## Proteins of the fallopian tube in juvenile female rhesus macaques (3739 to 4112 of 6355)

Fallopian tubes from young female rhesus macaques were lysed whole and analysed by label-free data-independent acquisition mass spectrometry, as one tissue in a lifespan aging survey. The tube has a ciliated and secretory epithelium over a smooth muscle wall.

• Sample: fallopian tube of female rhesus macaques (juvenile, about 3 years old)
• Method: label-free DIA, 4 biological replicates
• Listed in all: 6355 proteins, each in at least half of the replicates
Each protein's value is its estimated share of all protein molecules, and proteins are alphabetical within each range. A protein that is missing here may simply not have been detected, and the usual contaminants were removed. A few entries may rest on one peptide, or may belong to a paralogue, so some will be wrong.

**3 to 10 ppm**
Id	Protein name
A0A0H4LFP0	Immunglobulin light chain variable region
A0A0H4LVG0	Immunglobulin light chain variable region
A0A1D5Q0B6	
A0A1D5Q1H1	
A0A1D5Q1L5	
A0A1D5Q1T0	
A0A1D5Q209	
A0A1D5Q2E5	
A0A1D5Q2Z9	
A0A1D5Q3F5	
A0A1D5Q3P3	
A0A1D5Q3Q7	
A0A1D5Q3Z4	
A0A1D5Q4H9	
A0A1D5QB62	
A0A1D5QC08	
A0A1D5QDY6	
A0A1D5QFQ1	
A0A1D5QG00	
A0A1D5QGA7	
A0A1D5QLS5	
A0A1D5QM80	
A0A1D5QN08	
A0A1D5QNG0	
A0A1D5QPJ6	
A0A1D5QQY5	
A0A1D5QRF5	
A0A1D5QU54	
A0A1D5QUL6	
A0A1D5QV17	
A0A1D5QV72	
A0A1D5QVV4	
A0A1D5QX22	
A0A1D5QYW4	
A0A1D5QZN6	
A0A1D5R0M4	
A0A1D5R436	
A0A1D5R5U6	
A0A1D5R7C2	
A0A1D5R805	
A0A1D5R8P4	
A0A1D5RBQ9	
A0A1D5RBR3	
A0A1D5RCS3	
A0A1D5RCT4	
A0A1D5RGV2	Ig-like domain-containing protein
A0A1D5RH88	
A0A1D5RHY7	
A0A1D5RK09	
A0A1D5RK71	
A0A1Z2TI00	Immunglobulin light chain variable region
ACP6	Lysophosphatidic acid phosphatase type 6
ADAP1	ArfGAP with dual PH domains 1
AK7	Adenylate kinase 7
AMFR	Autocrine motility factor receptor
AMT	Aminomethyltransferase
ANKLE2	Ankyrin repeat and LEM domain-containing protein 2
ANO10	Anoctamin
ARHGAP18	Rho GTPase-activating protein 18
ARHGEF10L	Rho guanine nucleotide exchange factor 10-like protein
ARL14EP	ADP ribosylation factor like GTPase 14 effector protein
ARL5B	ADP ribosylation factor like GTPase 5B
ARMCX2	Armadillo repeat containing X-linked 2
ATL1	Atlastin-1
ATP5MF	Pentatricopeptide repeat-containing protein 1, mitochondrial
ATP6V0A1	V-type proton ATPase subunit a
ATP6V1D	V-type proton ATPase subunit D
ATP6V1E1	ATPase H+ transporting V1 subunit E1
AUH	AU RNA binding methylglutaconyl-CoA hydratase
BAZ1B	Tyrosine-protein kinase BAZ1B
BOP1	Ribosome biogenesis protein BOP1
BRD3	Bromodomain containing 3
BZW2	eIF5-mimic protein 1
C12orf23	Transmembrane protein 263
C14orf101	Transmembrane protein 260
C1H1orf21	Chromosome 1 C1orf21 homolog
C5	Complement C5
C8A	Complement C8 alpha chain
C8B	Complement component C8 beta chain
CA5B	Carbonic anhydrase
CASP6	Caspase-6
CBL	E3 ubiquitin-protein ligase CBL
CCDC124	Coiled-coil domain containing 124
CCNY	Cyclin Y
CD93	Complement component C1q receptor
CDK13	Cyclin dependent kinase 13
CFAP52	Cilia- and flagella-associated protein 52
CFAP77	Cilia and flagella associated protein 77
CFH-L	Complement factor H-like protein
CHCHD5	Coiled-coil-helix-coiled-coil-helix domain containing 5
CIBAR1	CBY1 interacting BAR domain containing 1
CLIC2	Chloride intracellular channel protein 2
CLPP	ATP-dependent Clp protease proteolytic subunit
COASY	Bifunctional coenzyme A synthase
COG5	Conserved oligomeric Golgi complex subunit 5
COL28A1	Collagen alpha-1(XXVIII) chain
COL5A1	Collagen type V alpha 1 chain
COMMD10	COMM domain containing 10
CPT2	Carnitine O-palmitoyltransferase 2, mitochondrial
CRELD2	protein disulfide-isomerase
CTBS	Di-N-acetylchitobiase
CTSH	Pro-cathepsin H
CUL4A	Cullin-4A
CYGB	Cytoglobin
DAB2	DAB adaptor protein 2
DCDC2B	Doublecortin domain containing 2B
DDX18	ATP-dependent RNA helicase
DDX41	Probable ATP-dependent RNA helicase DDX41
DDX47	RNA helicase
DFFA	DNA fragmentation factor subunit alpha
DMGDH	Dimethylglycine dehydrogenase, mitochondrial
DNAH2	Dynein axonemal heavy chain 2
DNAJB13	DnaJ heat shock protein family (Hsp40) member B13
DNAJB4	DnaJ heat shock protein family (Hsp40) member B4
DNAJC2	DnaJ homolog subfamily C member 2
DPY19L1	Dpy-19 like C-mannosyltransferase 1
DTNBP1	Dystrobrevin binding protein 1
EFHC2	EF-hand domain-containing family member C2
EGK_00472	Protein 4.1
EGK_02392	Junctophilin-2
EGK_02840	Ig-like domain-containing protein
EGK_03076	Xaa-Pro aminopeptidase 3
EGK_03515	Tyrosine--tRNA ligase
EGK_04303	CAP-Gly domain-containing protein
EGK_04986	Ciliary rootlet coiled-coil, rootletin family member 2
EGK_05038	Cleavage and polyadenylation specificity factor subunit 3
EGK_05234	Cytochrome P450 family 1 subfamily B member 1
EGK_05544	Threonine synthase-like 2
EGK_06107	Integrator complex subunit 5
EGK_06896	Interleukin-18
EGK_07189	Protein transport protein sec16
EGK_07620	BAG family molecular chaperone regulator 1
EGK_07906	Extracellular matrix protein 2
EGK_07958	Uncharacterized protein
EGK_08607	T-box domain-containing protein
EGK_09122	Fatty acid synthase
EGK_09442	Endoplasmic reticulum resident protein 58
EGK_10180	Deoxyribonuclease-2-alpha
EGK_10696	IRG-type G domain-containing protein
EGK_11500	TATA element modulatory factor 1 TATA binding domain-containing protein
EGK_12841	Casein kinase II subunit alpha
EGK_13952	Frizzled-1
EGK_14326	Retinoic acid receptor responder protein 2
EGK_14438	Phenylalanine--tRNA ligase, mitochondrial
EGK_15144	Small integral membrane protein 8
EGK_15326	HBS1-like protein
EGK_16049	HCV F-transactivated protein 1
EGK_16371	OTU deubiquitinase with linear linkage specificity
EGK_17576	Cytosolic iron-sulfur assembly component 2A
EGK_18054	Importin N-terminal domain-containing protein
EGK_18436	Protein sel-1 homolog 1
EGK_18609	Uridine diphosphate glucose pyrophosphatase NUDT14
EGK_18699	Mitochondrial peptide methionine sulfoxide reductase
EGK_18727	Pericentriolar material 1 protein
EGK_18995	Armadillo repeat-containing protein 1
EHBP1	EH domain binding protein 1
EIF4EBP3	Eukaryotic translation initiation factor 4E binding protein 3
EMC8	ER membrane protein complex subunit 8
EML3	Echinoderm microtubule-associated protein-like 3
EP300	histone acetyltransferase
EPN2	Epsin 2
EXOC5	Exocyst complex component 5
EXT2	1-aminocyclopropane-1-carboxylate synthase-like protein 1
EXTL2	Exostosin-like 2
F13A1	Coagulation factor XIII A chain
F6PTJ8	
F6QJ72	
F6R8Q0	
F6S219	
F6SD62	
F6TBM5	
F6UW16	
F6V332	
F6VDM0	
F6WCD0	
F6X6L5	
F6XVG6	
F6YLF6	
F6YS32	
F6YZL3	
F7A818	
F7ALL1	
F7AS16	
F7B5X0	
F7BTC4	
F7EBS1	
F7EKZ1	
F7GKC7	
F7GSM0	
F7GX71	
F7GXY5	
F7GYP6	
F7H6N9	
F7HGX9	
F7HPR8	
FAF2	FAS-associated factor 2
FAM103A1	RNA guanine-7 methyltransferase activating subunit
FBXO38	F-box only protein 38 isoform b
FKBP1A	peptidylprolyl isomerase
FNBP4	Formin-binding protein 4
G7MHH0	
GALNT2	Polypeptide N-acetylgalactosaminyltransferase
GBF1	Golgi-specific brefeldin A-resistance guanine nucleotide exchange factor 1
GCLM	Glutamate--cysteine ligase regulatory subunit
GET4	Guided entry of tail-anchored proteins factor 4
GFAP	Glial fibrillary acidic protein
GFM1	Elongation factor G, mitochondrial
GMPR	GMP reductase
GNE	Bifunctional UDP-N-acetylglucosamine 2-epimerase/N-acetylmannosamine kinase
GNPDA2	Glucosamine-6-phosphate isomerase
GOLM1	Golgi membrane protein 1
GTF3C3	General transcription factor 3C polypeptide 3 isoform 1
GTF3C5	General transcription factor 3C polypeptide 5
GUCY1A2	Guanylate cyclase soluble subunit alpha-2
HAT1	Histone acetyltransferase type B catalytic subunit
HBQ1	Hemoglobin subunit theta 1
HDAC5	Histone deacetylase
HDHD3	Haloacid dehalogenase-like hydrolase domain-containing protein 3
HEXIM1	HEXIM P-TEFb complex subunit 1
HID1	HID1 domain containing
HIP1R	Huntingtin-interacting protein 1-related protein
HSPA14	Heat shock 70 kDa protein 14
IFT25	Intraflagellar transport protein 25 homolog
INSR	Tyrosine-protein kinase receptor
INTS1	Integrator complex subunit 1
INTS12	Integrator complex subunit 12
INTS13	Cell cycle regulator Mat89Bb homolog
INTS8	Integrator complex subunit 8
IPO9	Importin 9
ISG15	Ubiquitin-like protein ISG15
KDM3B	Lysine-specific demethylase
KIF3B	Kinesin-like protein
KLC3	Kinesin light chain
KPNA1	Importin subunit alpha
LACTB2	Endoribonuclease LACTB2
LEF1	Lymphoid enhancer-binding factor 1
LEMD3	Inner nuclear membrane protein Man1
LIMK2	E3 ubiquitin-protein ligase RNF
LIPA	Lipase
LNPEP	Leucyl-cystinyl aminopeptidase
LOC716161	Protein SCO2 homolog, mitochondrial
LOC720345	Gamma-glutamyltransferase 5
LPCAT4	Lysophosphatidylcholine acyltransferase 4
LRRC23	Leucine-rich repeat-containing protein 23
LSS	Terpene cyclase/mutase family member
MACROD2	Mono-ADP ribosylhydrolase 2
Mamu-A1	MHC class I antigen
MAP4K5	Mitogen-activated protein kinase kinase kinase kinase
MARVELD1	MARVEL domain containing 1
MFSD10	Major facilitator superfamily domain-containing protein 10
MGAT2	Alpha-1,6-mannosyl-glycoprotein 2-beta-N-acetylglucosaminyltransferase
MICAL2	F-actin monooxygenase
MORC3	MORC family CW-type zinc finger 3
MPP7	MAGUK p55 subfamily member 7
MRPL13	Large ribosomal subunit protein uL13m
MRPL15	Large ribosomal subunit protein uL15m
MRPL23	Large ribosomal subunit protein uL23m
MRPL4	Large ribosomal subunit protein uL4m
MRPL44	Large ribosomal subunit protein mL44
MRPL53	Large ribosomal subunit protein mL53
MRPS26	Small ribosomal subunit protein mS26
MTM1	Myotubularin
MVK	Mevalonate kinase
MYO5A	Unconventional myosin-Va
NAA50	N-alpha-acetyltransferase 50
NBN	Nibrin
ND6	NADH-ubiquinone oxidoreductase chain 6
NDUFAF7	Protein arginine methyltransferase NDUFAF7
NDUFB6	NADH dehydrogenase [ubiquinone] 1 beta subcomplex subunit 6
NEDD1	Protein NEDD1
NEK1	non-specific serine/threonine protein kinase
NELFA	Negative elongation factor A
NELFCD	Negative elongation factor complex member C/D
NFS1	Cysteine desulfurase
NHERF2	Na(+)/H(+) exchange regulatory cofactor NHE-RF
NIPBL	Nipped-B protein
NOB1	RNA-binding protein NOB1
NOL9	Polynucleotide 5'-hydroxyl-kinase NOL9
NOLC1	Nucleolar and coiled-body phosphoprotein 1
NRIP2	Nuclear receptor interacting protein 2
NUDT15	Nucleotide triphosphate diphosphatase NUDT15
OAS3	2'-5'-oligoadenylate synthase 3
OGFOD3	2-oxoglutarate and iron-dependent oxygenase domain-containing protein 3
PARS2	Probable proline--tRNA ligase, mitochondrial
PCDH7	Protocadherin 7
PDCD11	Protein RRP5 homolog
PEX11B	Peroxisomal biosis factor 11 beta
PHLDB1	Pleckstrin homology-like domain family B member 1
PHYKPL	5-phosphohydroxy-L-lysine phospho-lyase
PLA2G4A	Phospholipase A2
PLCG1	1-phosphatidylinositol 4,5-bisphosphate phosphodiesterase gamma
PLGRKT	Plasminogen receptor with a C-terminal lysine
POLR2K	DNA-directed RNA polymerases I, II, and III subunit RPABC4
POMGNT2	Protein O-linked-mannose beta-1,4-N-acetylglucosaminyltransferase 2
PPP4R2	Protein phosphatase 4 regulatory subunit 2
PPP4R3A	SMEK homolog 1
PPP6R3	Protein phosphatase 6 regulatory subunit 3
PRMT2	Protein arginine N-methyltransferase 2
PRRX1	Paired mesoderm homeobox protein 1 isoform pmx-1a
PSMD7	26S proteasome non-ATPase regulatory subunit 7
PSMG3	Proteasome assembly chaperone 3
PTCD3	Small ribosomal subunit protein mS39
PTEN	Phosphatidylinositol 3,4,5-trisphosphate 3-phosphatase and dual-specificity protein phosphatase PTEN
PTPN3	Tyrosine-protein phosphatase non-receptor type
PTPRA	Receptor-type tyrosine-protein phosphatase alpha
PTPRF	Receptor-type tyrosine-protein phosphatase F
PTRHD1	peptidyl-tRNA hydrolase
PWP1	Periodic tryptophan protein 1 homolog
QTRT2	Queuine tRNA-ribosyltransferase accessory subunit 2
RBM12B	RNA-binding protein 12B
RBM26	RNA-binding protein 26
RBPMS2	RNA binding protein, mRNA processing factor 2
RCOR3	REST corepressor 3
RETSAT	All-trans-retinol 13,14-reductase
RIPK1	Receptor-interacting serine/threonine-protein kinase 1
RNF146	E3 ubiquitin-protein ligase
SCARF2	Kelch-like protein 22
SCPEP1	Carboxypeptidase
SERAC1	Protein SERAC1
SETD3	protein-histidine N-methyltransferase
SIRT3	Sirtuin 3
SLC12A7	Solute carrier family 12 member 7
SLTM	SAFB-like transcription modulator
SMAD4	Mothers against decapentaplegic homolog
SMUG1	Single-strand selective monofunctional uracil DNA glycosylase
SMYD5	Protein-lysine N-trimethyltransferase SMYD5
SNCG	Gamma-synuclein
SORL1	Sortilin-related receptor
SRBD1	S1 RNA-binding domain-containing protein 1
SRR	Serine racemase
STAT2	Signal transducer and activator of transcription
STYXL1	Serine/threonine/tyrosine interacting like 1
SURF1	SURF1-like protein
TAF5	Transcription initiation factor TFIID subunit 5
TAP1	Antigen peptide transporter 1
TBC1D9B	TBC1 domain family member 9B
TEKT3	Tektin
TGFBR3	Transforming growth factor beta receptor type 3
THOC3	THO complex subunit 3
TIMM44	Mitochondrial import inner membrane translocase subunit TIM44
TMEM126A	Transmembrane protein 126A
TMEM68	Transmembrane protein 68
TMX2	Thioredoxin-related transmembrane protein 2
TNPO2	Transportin 2
TNRC18	Trinucleotide repeat containing 18
TPD52L1	TPD52 like 1
TRAPPC1	Potassium voltage-gated channel subfamily A regulatory beta subunit 3
TRAPPC5	Trafficking protein particle complex subunit 5
TRAPPC6B	Trafficking protein particle complex subunit 6B
TREH	Trehalase
TRMT1	tRNA (guanine(26)-N(2))-dimethyltransferase
TSNAXIP1	Translin associated factor X interacting protein 1
TTC21B	Tetratricopeptide repeat protein 21B
TTC4	Tetratricopeptide repeat domain 4
TXNRD3	Thioredoxin reductase 3
UBE2L6	E2 ubiquitin-conjugating enzyme
UBE2O	(E3-independent) E2 ubiquitin-conjugating enzyme
UCK1	Uridine-cytidine kinase
UNC119B	Protein unc-119 homolog B
USE1	Vesicle transport protein USE1
USP10	Kelch-like protein 36
USP11	ubiquitinyl hydrolase 1
USP48	Ubiquitin carboxyl-terminal hydrolase 48
VASN	Vasorin
VPS41	Vacuolar protein sorting-associated protein 41 homolog
WAC	WW domain-containing adapter protein with coiled-coil
WARS2	Tryptophan--tRNA ligase, mitochondrial
WDR19	WD repeat-containing protein 19
XPOT	Exportin-T
YTHDF1	YTH domain-containing family protein
ZC3H18	Zinc finger CCCH-type containing 18
ZFP36L1	mRNA decay activator protein ZFP36
ZFYVE21	Zinc finger FYVE-type containing 21
ZMYND10	Zinc finger MYND domain-containing protein 10